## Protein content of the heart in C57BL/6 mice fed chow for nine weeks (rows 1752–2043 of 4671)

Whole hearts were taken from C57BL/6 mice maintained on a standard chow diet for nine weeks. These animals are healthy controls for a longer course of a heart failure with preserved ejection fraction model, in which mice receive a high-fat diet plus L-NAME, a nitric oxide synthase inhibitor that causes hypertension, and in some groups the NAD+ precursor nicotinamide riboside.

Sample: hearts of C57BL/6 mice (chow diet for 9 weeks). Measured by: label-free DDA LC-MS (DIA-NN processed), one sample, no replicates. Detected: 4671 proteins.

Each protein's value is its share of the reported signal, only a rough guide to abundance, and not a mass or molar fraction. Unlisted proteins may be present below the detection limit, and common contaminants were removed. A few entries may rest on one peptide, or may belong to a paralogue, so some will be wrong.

| Gene | Protein | Share (ppm) |
| --- | --- | --- |
| Timm10b | Mitochondrial import inner membrane translocase subunit Tim10 B | 1.9 |
| Dmtn | Dematin | 1.9 |
| Ptcd3 | Small ribosomal subunit protein mS39 | 1.9 |
| Mtarc2 | Mitochondrial amidoxime reducing component 2 | 1.9 |
| Phyhd1 | Phytanoyl-CoA dioxygenase domain-containing protein 1 | 1.9 |
| Tomm40 | Mitochondrial import receptor subunit TOM40 homolog | 1.9 |
| Drap1 | Dr1-associated corepressor | 1.9 |
| Stx8 | Syntaxin-8 | 1.9 |
| Mapk3 | Mitogen-activated protein kinase 3 | 1.9 |
| Aldob | Fructose-bisphosphate aldolase B | 1.9 |
| Isyna1 | Inositol-3-phosphate synthase 1 | 1.9 |
| Ppp1ca | Serine/threonine-protein phosphatase PP1-alpha catalytic subunit | 1.9 |
| Dnm2 | Dynamin-2 | 1.9 |
| Gclm | Glutamate--cysteine ligase regulatory subunit | 1.8 |
| Tmod3 | Tropomodulin-3 | 1.8 |
| Tmod4 | Tropomodulin-4 | 1.8 |
| Vps26a | Vacuolar protein sorting-associated protein 26A | 1.8 |
| Ecsit | Evolutionarily conserved signaling intermediate in Toll pathway, mitochondrial | 1.8 |
| Hnrnpdl | Heterogeneous nuclear ribonucleoprotein D-like | 1.8 |
| Gpx5/Gpx3 | Epididymal secretory glutathione peroxidase | 1.8 |
| Snx5 | Sorting nexin-5 | 1.8 |
| Atp6v1b2 | V-type proton ATPase subunit B, brain isoform | 1.8 |
| Arpc2 | Actin-related protein 2/3 complex subunit 2 | 1.8 |
| Mat2a | S-adenosylmethionine synthase isoform type-2 | 1.8 |
| Lactb2 | Endoribonuclease LACTB2 | 1.8 |
| Ganab | Neutral alpha-glucosidase AB | 1.8 |
| Urod | Uroporphyrinogen decarboxylase | 1.8 |
| Map2k2 | Dual specificity mitogen-activated protein kinase kinase 2 | 1.8 |
| Rab33b | Ras-related protein Rab-33B | 1.8 |
| Mrps28 | Small ribosomal subunit protein bS1m | 1.8 |
| Farsb | Phenylalanine--tRNA ligase beta subunit | 1.8 |
| Cpt1a/Cpt1b | Carnitine O-palmitoyltransferase 1, liver isoform | 1.8 |
| Mrpl9 | Large ribosomal subunit protein bL9m | 1.8 |
| Rcn2 | Reticulocalbin-2 | 1.8 |
| Tigar | Fructose-2,6-bisphosphatase TIGAR | 1.8 |
| Ufc1 | Ubiquitin-fold modifier-conjugating enzyme 1 | 1.8 |
| Pepd | Xaa-Pro dipeptidase | 1.8 |
| Arhgdib | Rho GDP-dissociation inhibitor 2 | 1.8 |
| Abcb10 | ATP-binding cassette sub-family B member 10, mitochondrial | 1.8 |
| Pdxk | Pyridoxal kinase | 1.8 |
| Klkb1 | Plasma kallikrein | 1.8 |
| Actr1a/Actr1b | Alpha-centractin | 1.8 |
| Cacybp | Calcyclin-binding protein | 1.8 |
| Myh10/Myh9 | Myosin-10 | 1.8 |
| Ubl5 | Ubiquitin-like protein 5 | 1.8 |
| Nes | Nestin | 1.8 |
| Jpt1 | Jupiter microtubule associated homolog 1 | 1.8 |
| Farsa | Phenylalanine--tRNA ligase alpha subunit | 1.8 |
| Npepl1 | Probable aminopeptidase NPEPL1 | 1.8 |
| Gls | Glutaminase kidney isoform, mitochondrial | 1.7 |
| Nedd4 | E3 ubiquitin-protein ligase NEDD4 | 1.7 |
| Itih3 | Inter-alpha-trypsin inhibitor heavy chain H3 | 1.7 |
| Optn | Optineurin | 1.7 |
| Prxl2a | Peroxiredoxin-like 2A | 1.7 |
| Rps16 | Small ribosomal subunit protein uS9 | 1.7 |
| Serpina10 | Protein Z-dependent protease inhibitor | 1.7 |
| Ufm1 | Ubiquitin-fold modifier 1 | 1.7 |
| Tmem126a | Transmembrane protein 126A | 1.7 |
| Rab3a | Ras-related protein Rab-3A | 1.7 |
| Rpl13a | Large ribosomal subunit protein uL13 | 1.7 |
| Baz2a | Bromodomain adjacent to zinc finger domain protein 2A | 1.7 |
| Mrpl38 | Large ribosomal subunit protein mL38 | 1.7 |
| Rnaset2a/Rnaset2b | Ribonuclease T2-A | 1.7 |
| Vps25 | Vacuolar protein-sorting-associated protein 25 | 1.7 |
| Opa3 | Optic atrophy 3 protein homolog | 1.7 |
| Bri3bp | BRI3-binding protein | 1.7 |
| Hnmt | Histamine N-methyltransferase | 1.7 |
| Abat | 4-aminobutyrate aminotransferase, mitochondrial | 1.7 |
| Lars2 | Probable leucine--tRNA ligase, mitochondrial | 1.7 |
| Rpl23 | Large ribosomal subunit protein uL14 | 1.7 |
| Ca14 | Carbonic anhydrase 14 | 1.7 |
| Epn1 | Epsin-1 | 1.7 |
| Prkaca | cAMP-dependent protein kinase catalytic subunit alpha | 1.7 |
| Vars1 | Valine--tRNA ligase | 1.7 |
| Rras2/Rras | Ras-related protein R-Ras2 | 1.7 |
| Timmdc1 | Complex I assembly factor TIMMDC1, mitochondrial | 1.7 |
| Eif3b | Eukaryotic translation initiation factor 3 subunit B | 1.7 |
| Dcps | m7GpppX diphosphatase | 1.7 |
| Micos10 | MICOS complex subunit Mic10 | 1.7 |
| Nt5c | 5'(3')-deoxyribonucleotidase, cytosolic type | 1.7 |
| Paip1 | Polyadenylate-binding protein-interacting protein 1 | 1.7 |
| Aip | AH receptor-interacting protein | 1.6 |
| Gorasp2 | Golgi reassembly-stacking protein 2 | 1.6 |
| Ipo7 | Importin-7 | 1.6 |
| Acacb | Acetyl-CoA carboxylase 2 | 1.6 |
| mt-Nd2 | NADH-ubiquinone oxidoreductase chain 2 | 1.6 |
| Sumo2 | Small ubiquitin-related modifier 2 | 1.6 |
| Ttll12 | Tubulin--tyrosine ligase-like protein 12 | 1.6 |
| Stub1 | E3 ubiquitin-protein ligase CHIP | 1.6 |
| Dennd5a | DENN domain-containing protein 5A | 1.6 |
| Rala/Ralb | Ras-related protein Ral-A | 1.6 |
| Rps11 | Small ribosomal subunit protein uS17 | 1.6 |
| Agpat3 | 1-acyl-sn-glycerol-3-phosphate acyltransferase gamma | 1.6 |
| Spryd4 | SPRY domain-containing protein 4 | 1.6 |
| Fn3k | Fructosamine-3-kinase | 1.6 |
| Isca1 | Iron-sulfur cluster assembly 1 homolog, mitochondrial | 1.6 |
| Mrpl4 | Large ribosomal subunit protein uL4m | 1.6 |
| Safb | Scaffold attachment factor B1 | 1.6 |
| Copb2 | Coatomer subunit beta' | 1.6 |
| Rab15 | Ras-related protein Rab-15 | 1.6 |
| Rwdd1 | RWD domain-containing protein 1 | 1.6 |
| Vamp8 | Vesicle-associated membrane protein 8 | 1.6 |
| Aldh9a1 | 4-trimethylaminobutyraldehyde dehydrogenase | 1.6 |
| Fam210a | Protein FAM210A | 1.6 |
| Fkbp7 | Peptidyl-prolyl cis-trans isomerase FKBP7 | 1.6 |
| Sparc | SPARC | 1.6 |
| Cd2ap | CD2-associated protein | 1.6 |
| Rpl27 | Large ribosomal subunit protein eL27 | 1.6 |
| Ptrh2 | Peptidyl-tRNA hydrolase 2, mitochondrial | 1.6 |
| Vcan | Versican core protein | 1.6 |
| Hspb3 | Heat shock protein beta-3 | 1.6 |
| Atp6v1f | V-type proton ATPase subunit F | 1.6 |
| Atad3a | ATPase family AAA domain-containing protein 3A | 1.6 |
| Vldlr | Very low-density lipoprotein receptor | 1.6 |
| Sub1 | Activated RNA polymerase II transcriptional coactivator p15 | 1.6 |
| Aldh1l1/Aldh1l2 | Cytosolic 10-formyltetrahydrofolate dehydrogenase | 1.6 |
| Chmp4c/Chmp4b | Charged multivesicular body protein 4c | 1.6 |
| Mrps27 | Small ribosomal subunit protein mS27 | 1.6 |
| Tiprl | TIP41-like protein | 1.6 |
| Cops7a | COP9 signalosome complex subunit 7a | 1.5 |
| F10 | Coagulation factor X | 1.5 |
| Mrpl39 | Large ribosomal subunit protein mL39 | 1.5 |
| Nudt6 | Nucleoside diphosphate-linked moiety X motif 6 | 1.5 |
| Nif3l1 | NIF3-like protein 1 | 1.5 |
| Hjv | Hemojuvelin | 1.5 |
| Hk3/Hk1/Hk2 | Hexokinase-3 | 1.5 |
| Hkdc1/Hk1/Hk2 | Hexokinase HKDC1 | 1.5 |
| Gan | Gigaxonin | 1.5 |
| Rpl3 | Large ribosomal subunit protein uL3 | 1.5 |
| Stk39 | STE20/SPS1-related proline-alanine-rich protein kinase | 1.5 |
| Actr3b/Actr3 | Actin-related protein 3B | 1.5 |
| Coq10b | Coenzyme Q-binding protein COQ10 homolog B, mitochondrial | 1.5 |
| Esyt1 | Extended synaptotagmin-1 | 1.5 |
| Lamtor1 | Ragulator complex protein LAMTOR1 | 1.5 |
| Camk1d/Camk1 | Calcium/calmodulin-dependent protein kinase type 1D | 1.5 |
| Mrpl43 | Large ribosomal subunit protein mL43 | 1.5 |
| Grcc10 | Protein C10 | 1.5 |
| Mrps9 | Small ribosomal subunit protein uS9m | 1.5 |
| Cav2 | Caveolin-2 | 1.5 |
| Hpcal1 | Hippocalcin-like protein 1 | 1.5 |
| Timm21 | Mitochondrial import inner membrane translocase subunit Tim21 | 1.5 |
| Krt7 | Keratin, type II cytoskeletal 7 | 1.5 |
| Adi1 | Acireductone dioxygenase | 1.5 |
| Spag7 | Sperm-associated antigen 7 | 1.5 |
| Itga2b | Integrin alpha-IIb | 1.5 |
| Tstd3 | Thiosulfate sulfurtransferase/rhodanese-like domain-containing protein 3 | 1.5 |
| Trim32 | E3 ubiquitin-protein ligase TRIM32 | 1.5 |
| Igfbp7 | Insulin-like growth factor-binding protein 7 | 1.5 |
| Abcb7 | Iron-sulfur clusters transporter ABCB7, mitochondrial | 1.5 |
| Tsn | Translin | 1.5 |
| Serhl | Serine hydrolase-like protein | 1.5 |
| Nudt3 | Diphosphoinositol polyphosphate phosphohydrolase 1 | 1.5 |
| Snap29 | Synaptosomal-associated protein 29 | 1.5 |
| Selenop | Selenoprotein P | 1.5 |
| Vti1b | Vesicle transport through interaction with t-SNAREs homolog 1B | 1.4 |
| Ppp2r2a | Serine/threonine-protein phosphatase 2A 55 kDa regulatory subunit B alpha isoform | 1.4 |
| Pkig | cAMP-dependent protein kinase inhibitor gamma | 1.4 |
| Copa | Coatomer subunit alpha | 1.4 |
| Eif3l | Eukaryotic translation initiation factor 3 subunit L | 1.4 |
| Mypn | Myopalladin | 1.4 |
| Srrt | Serrate RNA effector molecule homolog | 1.4 |
| Gprasp1 | G-protein coupled receptor-associated sorting protein 1 | 1.4 |
| Dpy30 | Protein dpy-30 homolog | 1.4 |
| Ufd1 | Ubiquitin recognition factor in ER-associated degradation protein 1 | 1.4 |
| Hypk | Huntingtin-interacting protein K | 1.4 |
| Crocc | Rootletin | 1.4 |
| Sec31a | Protein transport protein Sec31A | 1.4 |
| Rap1gds1 | Rap1 GTPase-GDP dissociation stimulator 1 | 1.4 |
| Mipep | Mitochondrial intermediate peptidase | 1.4 |
| Gsta3 | Glutathione S-transferase A3 | 1.4 |
| Gna12/Gna13 | Guanine nucleotide-binding protein subunit alpha-12 | 1.4 |
| Pygl | Glycogen phosphorylase, liver form | 1.4 |
| Atpaf2 | ATP synthase mitochondrial F1 complex assembly factor 2 | 1.4 |
| Gatc | Glutamyl-tRNA(Gln) amidotransferase subunit C, mitochondrial | 1.4 |
| Nln | Neurolysin, mitochondrial | 1.4 |
| Ppp5c | Serine/threonine-protein phosphatase 5 | 1.4 |
| Dpp4 | Dipeptidyl peptidase 4 | 1.4 |
| Enpp4 | Bis(5'-adenosyl)-triphosphatase enpp4 | 1.4 |
| Supv3l1 | ATP-dependent RNA helicase SUPV3L1, mitochondrial | 1.4 |
| Gk | Glycerol kinase | 1.4 |
| Myot | Myotilin | 1.4 |
| Hcls1 | Hematopoietic lineage cell-specific protein | 1.4 |
| Epdr1 | Mammalian ependymin-related protein 1 | 1.4 |
| Tomm22 | Mitochondrial import receptor subunit TOM22 homolog | 1.4 |
| Cyb5r1 | NADH-cytochrome b5 reductase 1 | 1.4 |
| S100a9 | Protein S100-A9 | 1.4 |
| Tlr8/Opa1 | Toll-like receptor 8 | 1.4 |
| Anxa4/Anxa6 | Annexin A4 | 1.4 |
| Mrps6 | Small ribosomal subunit protein bS6m | 1.4 |
| Ecpas | Proteasome adapter and scaffold protein ECM29 | 1.4 |
| Tmed10 | Transmembrane emp24 domain-containing protein 10 | 1.4 |
| Marf1 | Meiosis regulator and mRNA stability factor 1 | 1.4 |
| Rbbp9 | Serine hydrolase RBBP9 | 1.4 |
| Mcat | Malonyl-CoA-acyl carrier protein transacylase, mitochondrial | 1.4 |
| Arhgap1 | Rho GTPase-activating protein 1 | 1.4 |
| Usp9x | Ubiquitin carboxyl-terminal hydrolase 9X | 1.4 |
| Fhl3 | Four and a half LIM domains protein 3 | 1.4 |
| H2-K1/H2-D1/H2-Q8/… | H-2 class I histocompatibility antigen, alpha chain | 1.3 |
| Prrc2c | Protein PRRC2C | 1.3 |
| Lrrc47 | Leucine-rich repeat-containing protein 47 | 1.3 |
| Cox7a2l | Cytochrome c oxidase subunit 7A2-like, mitochondrial | 1.3 |
| Dnlz | DNL-type zinc finger protein | 1.3 |
| Cfp | Properdin | 1.3 |
| Bola2 | BolA-like protein 2 | 1.3 |
| Ap2a2 | AP-2 complex subunit alpha-2 | 1.3 |
| Gclc | Glutamate--cysteine ligase catalytic subunit | 1.3 |
| Gmfb | Glia maturation factor beta | 1.3 |
| Gng5 | Guanine nucleotide-binding protein G(I)/G(S)/G(O) subunit gamma-5 | 1.3 |
| Ctbp1 | C-terminal-binding protein 1 | 1.3 |
| Nhlrc2 | NHL repeat-containing protein 2 | 1.3 |
| Psmb7 | Proteasome subunit beta type-7 | 1.3 |
| Mien1 | Migration and invasion enhancer 1 | 1.3 |
| Recql5 | ATP-dependent DNA helicase Q5 | 1.3 |
| Fau | Ubiquitin-like FUBI-ribosomal protein eS30 fusion protein | 1.3 |
| Rhot2 | Mitochondrial Rho GTPase 2 | 1.3 |
| Me2/Me3 | NAD-dependent malic enzyme, mitochondrial | 1.3 |
| Lgals3 | Galectin-3 | 1.3 |
| Nectin4 | Nectin-4 | 1.3 |
| Ndufaf1 | Complex I intermediate-associated protein 30, mitochondrial | 1.3 |
| Iars1 | Isoleucine--tRNA ligase, cytoplasmic | 1.3 |
| Plin1 | Perilipin-1 | 1.3 |
| Prnp | Major prion protein | 1.3 |
| Arid3b | AT-rich interactive domain-containing protein 3B | 1.3 |
| Maip1 | m-AAA protease-interacting protein 1, mitochondrial | 1.3 |
| Itga1 | Integrin alpha-1 | 1.3 |
| Sfn | 14-3-3 protein sigma | 1.3 |
| Syne2 | Nesprin-2 | 1.3 |
| Mup20 | Major urinary protein 20 | 1.3 |
| Khdrbs1 | KH domain-containing, RNA-binding, signal transduction-associated protein 1 | 1.3 |
| Gpld1 | Phosphatidylinositol-glycan-specific phospholipase D | 1.3 |
| Pxn | Paxillin | 1.3 |
| Rab35 | Ras-related protein Rab-35 | 1.3 |
| Lifr | Leukemia inhibitory factor receptor | 1.3 |
| Ddrgk1 | DDRGK domain-containing protein 1 | 1.3 |
| Rpn2 | Dolichyl-diphosphooligosaccharide--protein glycosyltransferase subunit 2 | 1.3 |
| Dync1i2 | Cytoplasmic dynein 1 intermediate chain 2 | 1.3 |
| Slc12a7 | Solute carrier family 12 member 7 | 1.2 |
| Steap4 | Metalloreductase STEAP4 | 1.2 |
| Icam1 | Intercellular adhesion molecule 1 | 1.2 |
| Bag1 | BAG family molecular chaperone regulator 1 | 1.2 |
| Mia2 | Melanoma inhibitory activity protein 2 | 1.2 |
| Flot2 | Flotillin-2 | 1.2 |
| Htatip2 | Protein HTATIP2 | 1.2 |
| Rbbp7 | Histone-binding protein RBBP7 | 1.2 |
| Trnt1 | CCA tRNA nucleotidyltransferase 1, mitochondrial | 1.2 |
| Trim28 | Transcription intermediary factor 1-beta | 1.2 |
| Psmb8 | Proteasome subunit beta type-8 | 1.2 |
| Btbd1 | BTB/POZ domain-containing protein 1 | 1.2 |
| Wfs1 | Wolframin | 1.2 |
| Rpl21 | Large ribosomal subunit protein eL21 | 1.2 |
| Eif6 | Eukaryotic translation initiation factor 6 | 1.2 |
| Lrp1 | Prolow-density lipoprotein receptor-related protein 1 | 1.2 |
| Myg1 | MYG1 exonuclease | 1.2 |
| Snx12 | Sorting nexin-12 | 1.2 |
| Filip1 | Filamin-A-interacting protein 1 | 1.2 |
| Ranbp6/Ipo5 | Ran-binding protein 6 | 1.2 |
| Clpb | Mitochondrial disaggregase | 1.2 |
| Gna13 | Guanine nucleotide-binding protein subunit alpha-13 | 1.2 |
| Upf1 | Regulator of nonsense transcripts 1 | 1.2 |
| Prps1 | Ribose-phosphate pyrophosphokinase 1 | 1.2 |
| Rbm8a | RNA-binding protein 8A | 1.2 |
| Yars2 | Tyrosine--tRNA ligase, mitochondrial | 1.2 |
| Bcap31 | B-cell receptor-associated protein 31 | 1.2 |
| Gfm2 | Ribosome-releasing factor 2, mitochondrial | 1.2 |
| Ccn2 | CCN family member 2 | 1.2 |
| Atp6v1e1 | V-type proton ATPase subunit E 1 | 1.2 |
| Psip1 | PC4 and SFRS1-interacting protein | 1.2 |
| Tmem38a | Trimeric intracellular cation channel type A | 1.2 |
| Ube2d3/Ube2d2b/Ube2d2 | Ubiquitin-conjugating enzyme E2 D3 | 1.2 |
| Mrpl55 | Large ribosomal subunit protein mL55 | 1.2 |
| Clns1a | Methylosome subunit pICln | 1.2 |
| Rpl10 | Large ribosomal subunit protein uL16 | 1.2 |
| Erh | Enhancer of rudimentary homolog | 1.2 |
| Slc30a9 | Proton-coupled zinc antiporter SLC30A9, mitochondrial | 1.2 |
| Smap | Small acidic protein | 1.2 |
| Fbln1 | Fibulin-1 | 1.2 |
| Fabp1 | Fatty acid-binding protein, liver | 1.1 |
| Lias | Lipoyl synthase, mitochondrial | 1.1 |
| Sf3a3 | Splicing factor 3A subunit 3 | 1.1 |
| Kpna3 | Importin subunit alpha-4 | 1.1 |
| Oas2 | 2'-5'-oligoadenylate synthase 2 | 1.1 |
| Pdk3 | [Pyruvate dehydrogenase (acetyl-transferring)] kinase isozyme 3, mitochondrial | 1.1 |
| Fmc1 | Protein FMC1 homolog | 1.1 |
| Phospho1 | Phosphoethanolamine/phosphocholine phosphatase | 1.1 |
| Pecam1 | Platelet endothelial cell adhesion molecule | 1.1 |
| Homer1 | Homer protein homolog 1 | 1.1 |
| Ube2b | Ubiquitin-conjugating enzyme E2 B | 1.1 |
| Eif3e | Eukaryotic translation initiation factor 3 subunit E | 1.1 |
| Hnrnpul2 | Heterogeneous nuclear ribonucleoprotein U-like protein 2 | 1.1 |
| Was | Actin nucleation-promoting factor WAS | 1.1 |
| Lin7c | Protein lin-7 homolog C | 1.1 |
| Gps1 | COP9 signalosome complex subunit 1 | 1.1 |